## Homo sapiens SPNS2 – Sphingosine-1-phosphate transporter SPNS2

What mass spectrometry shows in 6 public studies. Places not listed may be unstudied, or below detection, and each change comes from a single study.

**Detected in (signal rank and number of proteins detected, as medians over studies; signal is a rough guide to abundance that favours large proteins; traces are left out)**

iPSC-derived retinal pigment epithelium; no. 1700 of 7600 (1 study)
retinal pigment epithelium; no. 4600 of 7100 (1 study)
jejunal enteroids; no. 4500 of 6700 (1 study)

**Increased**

human HCC827 lung adenocarcinoma cells; gefitinib-resistant HCC827/GR vs parental HCC827: quantified only in GR resistant (n=3)
human KOLF2.1J iPSCs differentiated into neurons in culture; day 21 of neuronal differentiation vs undifferentiated iPSCs: quantified only in day 21 (n=5)

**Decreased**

human jejunal enteroids derived from adult stem cells; basal-out suspension culture vs Matrigel culture, both in differentiation medium for 6 days: 3.9x (n=4)
human jejunal enteroids derived from adult stem cells; apical-out suspension culture vs Matrigel culture, both in differentiation medium for 6 days: 8.3x (n=4)
primary human kidney proximal tubular epithelial cells (hTECs) expanded in culture; TGF-β for 48 h (samples labelled tgfb_1ug) vs untreated: 1.3x (n=3)
primary human kidney proximal tubular epithelial cells (hTECs) expanded in culture; TGF-β for 48 h (samples labelled tgfb_2ug) vs untreated: 1.3x (n=3)
human induced pluripotent stem cell-derived retinal pigment epithelium monolayers; 48 h after enzymatic dissociation vs undissociated monolayer: 1.3x (n=3)